Protein content of laser-microdissected amyloid plaques from APPPS1-21 mouse brain [1-304 of 608]

APPPS1-21 mice carry human APP with the Swedish mutation and human presenilin-1 with the L166P mutation, and they develop cerebral amyloid-beta plaques early in life. Brain sections were stained with thioflavin-T, which binds amyloid fibrils. Both diffuse and neuritic plaques were excised by laser capture microdissection and analysed by label-free mass spectrometry. Each mouse contributed sections from both hemispheres.

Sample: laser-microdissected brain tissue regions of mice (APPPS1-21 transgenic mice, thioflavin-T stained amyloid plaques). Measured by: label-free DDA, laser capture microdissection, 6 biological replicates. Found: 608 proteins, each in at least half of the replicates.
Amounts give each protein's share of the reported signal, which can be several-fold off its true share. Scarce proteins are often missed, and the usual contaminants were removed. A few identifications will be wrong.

1. Tubb2a	11%
2. Calm3/Calm2/Calm1	2.8%
3. Cltc	2.5%
4. Atp1a3	2.4%
5. Clu	2.3%
6. Stxbp1	2%
7. Atp5f1b	1.9%
8. Camk2a	1.9%
9. Atp5f1a	1.9%
10. Ywhaz	1.8%
11. Ckb	1.8%
12. Dnm1	1.6%
13. Slc25a4	1.5%
14. Sptan1	1.4%
15. Pkm	1.4%
16. Tuba4a	1.3%
17. Atp6v1a	1.3%
18. Dpysl2	1.3%
19. Tubb4a	1.2%
20. Hspa8	1.1%
21. Gapdh	1.1%
22. Nsf	1%
23. Vdac1	1%
24. Slc1a2	0.99%
25. Eno1	0.97%
26. Cnp	0.85%
27. Gfap	0.83%
28. Atp1b1	0.78%
29. Tubb5	0.76%
30. Tubb3	0.72%
31. Gdi1	0.69%
32. Snap91	0.67%
33. Slc1a3	0.62%
34. Dync1h1	0.62%
35. Hsp90aa1	0.61%
36. Sptbn1	0.55%
37. Syt1	0.54%
38. Hk1	0.54%
39. Atp6v1b2	0.49%
40. Gnb1	0.47%
41. Ywhae	0.46%
42. Got2	0.44%
43. Map2	0.43%
44. Atp1a1	0.43%
45. Mdh1	0.41%
46. Tnr	0.41%
47. Cfl1	0.39%
48. Uba52/Rps27a/Ubb/…	0.38%
49. Cs	0.37%
50. Pgk1	0.37%
51. Ldha	0.36%
52. Vcp	0.36%
53. Cntn1	0.35%
54. Gnao1	0.34%
55. Apoe	0.33%
56. Got1	0.33%
57. Ywhag	0.33%
58. Mdh2	0.33%
59. Hbb-b1	0.32%
60. Atp6v0a1	0.32%
61. Ppp2r1a	0.31%
62. Tpi1	0.31%
63. Eef2	0.3%
64. Uba1	0.29%
65. Ppia	0.28%
66. Hsp90ab1	0.28%
67. Map1a	0.28%
68. Rab7a	0.27%
69. Atp1a2	0.27%
70. Dsp	0.27%
71. Gpi	0.27%
72. Gstm1	0.27%
73. Slc25a5	0.25%
74. H4c1	0.25%
75. Mtco2	0.25%
76. Eno2	0.25%
77. Ina	0.25%
78. Atp2b1	0.24%
79. Ldhb	0.24%
80. Usp5	0.23%
81. Pgam1	0.23%
82. Rtn4	0.23%
83. Gnb2	0.22%
84. Atp6v0d1	0.22%
85. Atp2b2	0.22%
86. Coro1a	0.22%
87. Syn2	0.21%
88. Uchl1	0.21%
89. Vtn	0.21%
90. Ckmt1	0.21%
91. Rab3a	0.21%
92. Ap2a1	0.2%
93. Iigp1	0.2%
94. Arf1/Arf3/Arf2/…	0.2%
95. Ap2b1	0.19%
96. Prdx2	0.19%
97. Nefl	0.19%
98. Ywhab	0.18%
99. Prdx5	0.18%
100. Camk2b	0.18%
101. Slc25a12	0.18%
102. Actn1	0.18%
103. Jup	0.18%
104. Aldoa	0.18%
105. Phb1	0.18%
106. Aco2	0.18%
107. Vdac2	0.17%
108. Atp2a2	0.17%
109. Actr1a	0.17%
110. Atp6v1e1	0.17%
111. Map1b	0.16%
112. Gdi2	0.16%
113. Rab2a	0.16%
114. Actc1/Actg2/Acta2/…	0.16%
115. Hspd1	0.16%
116. Cox5a	0.16%
117. Plp1	0.16%
118. Rab1a	0.15%
119. Anxa5	0.15%
120. Dlat	0.15%
121. Vamp2	0.15%
122. Ncdn	0.15%
123. Atp6v1h	0.15%
124. Aldoc	0.15%
125. Prdx6	0.15%
126. Snap25	0.14%
127. Septin7	0.14%
128. Ndrg2	0.14%
129. Vdac3	0.14%
130. Prkcg	0.14%
131. Dnm1l	0.14%
132. Slc3a2	0.14%
133. Ank2	0.14%
134. Ndufa9	0.14%
135. Mbp	0.14%
136. Atp5pb	0.14%
137. Nefm	0.14%
138. Idh3a	0.13%
139. Basp1	0.13%
140. Amph	0.13%
141. Ppp3ca	0.13%
142. Sh3gl2	0.13%
143. Ncald	0.13%
144. Tkt	0.13%
145. Slc12a5	0.13%
146. Gpd2	0.13%
147. Vsnl1	0.12%
148. Cand1	0.12%
149. Bin1	0.12%
150. Npepps	0.12%
151. Sptbn2	0.12%
152. Rab14	0.12%
153. Syn1	0.12%
154. Septin5	0.11%
155. Pfn1	0.11%
156. Ndufa10	0.11%
157. Dlg4	0.11%
158. Rap1b/Rap1a	0.11%
159. Canx	0.11%
160. Prrt2	0.11%
161. Atp5f1c	0.11%
162. Pdia3	0.11%
163. Fh	0.11%
164. Pdhb	0.11%
165. Hnrnpa2b1	0.11%
166. Actr3	0.1%
167. Glud1	0.1%
168. Mag	0.1%
169. Kpnb1	0.1%
170. Pura	0.1%
171. Itm2c	0.1%
172. Nfasc	0.1%
173. Coro1c	0.1%
174. Synj1	0.099%
175. Fasn	0.099%
176. Capza2	0.099%
177. Ndufs3	0.099%
178. Plec	0.096%
179. Eef1a2	0.096%
180. Pdha1	0.095%
181. Ca2	0.093%
182. Fscn1	0.093%
183. Abat	0.093%
184. Psap	0.092%
185. Gstp1/Gstp2	0.089%
186. Pacsin1	0.089%
187. Cct2	0.088%
188. Slc8a2	0.086%
189. Ap2m1	0.086%
190. Gnai1/Gnai3	0.086%
191. Ndufs1	0.086%
192. Myh10	0.084%
193. Oxct1	0.083%
194. Hsp90b1	0.081%
195. Gda	0.079%
196. Eef1a1	0.079%
197. Otub1	0.078%
198. Hnrnpk	0.078%
199. Atp5mf	0.075%
200. Tom1l2	0.075%
201. Alb	0.075%
202. Cox4i1	0.075%
203. Cdc42	0.074%
204. Pfkm	0.074%
205. Actr1b	0.072%
206. Pc	0.072%
207. Atp5po	0.072%
208. Actn4	0.072%
209. Myo5a	0.072%
210. Cap1	0.071%
211. Tppp	0.071%
212. Sfxn3	0.071%
213. Glul	0.07%
214. Ap1b1	0.069%
215. Pfkl	0.069%
216. Pebp1	0.068%
217. Nrxn1	0.067%
218. Cotl1	0.066%
219. Sucla2	0.065%
220. Atp6v1c1	0.064%
221. Anxa2	0.063%
222. Ogdh	0.063%
223. Ntm	0.062%
224. Vim	0.062%
225. H2bu2/Hist1h2bp/H2bc12/…	0.062%
226. Gls	0.062%
227. Ncan	0.061%
228. Cadm3	0.061%
229. Cd81	0.061%
230. Hspa4	0.06%
231. Mal2	0.06%
232. Anxa6	0.06%
233. Cyc1	0.06%
234. Prkcb	0.059%
235. Uqcrfs1	0.057%
236. Slc25a3	0.057%
237. Ap2a2	0.057%
238. Phb2	0.057%
239. Arfgef3	0.056%
240. Aak1	0.056%
241. Add1	0.056%
242. Arpc4	0.056%
243. Hspa5	0.056%
244. Eif4a1	0.055%
245. Tufm	0.055%
246. Hba	0.055%
247. Thy1	0.055%
248. Syngap1	0.054%
249. Cct5	0.054%
250. Pygb	0.053%
251. Arpc2	0.053%
252. Wasf1	0.052%
253. Cct6a	0.052%
254. Ezr/Msn/Rdx	0.052%
255. Dnm3	0.051%
256. Ace	0.051%
257. Stx12	0.05%
258. Atp5pd	0.05%
259. Acot7	0.05%
260. Gnaz	0.05%
261. Ywhah	0.05%
262. Cap2	0.049%
263. Rab1b	0.049%
264. Ndufs2	0.048%
265. Lsamp	0.048%
266. Cyfip2	0.048%
267. Acly	0.047%
268. Uqcrc1	0.047%
269. Bsn	0.047%
270. Dctn1	0.047%
271. Gnaq	0.047%
272. Sdha	0.046%
273. Prkaca	0.046%
274. Ndufb10	0.046%
275. Rab11b/Rab11a	0.046%
276. Hspa12a	0.046%
277. Nptn	0.045%
278. Cadm1	0.045%
279. Dmxl2	0.044%
280. Crmp1	0.044%
281. Ktn1	0.044%
282. Slc4a10	0.044%
283. Igsf8	0.043%
284. Gpc1	0.043%
285. Hadha	0.043%
286. Slc25a11	0.042%
287. Septin8	0.042%
288. Mtnd5	0.042%
289. Slc4a4	0.042%
290. Dlg2	0.041%
291. Ndufa4	0.041%
292. Slc1a4	0.041%
293. Csnk2a1	0.041%
294. Letm1	0.041%
295. Fdps	0.041%
296. Pdia6	0.04%
297. Rap2b	0.04%
298. Stx1b	0.04%
299. Nckap1	0.04%
300. Pfkp	0.04%
301. Sod2	0.04%
302. Opa1	0.04%
303. Dnajc6	0.04%
304. Stx1a	0.04%

A microdissected plaque brings surrounding neuropil with it, so abundant neuronal proteins such as tubulins, clathrin and the Na+/K+-ATPase still dominate. Clusterin, an extracellular chaperone known to bind amyloid-beta, ranks among the most abundant proteins. The astrocyte intermediate filament GFAP and the glutamate transporter Slc1a3 also rank high, in line with reactive astrocytes that gather around plaques.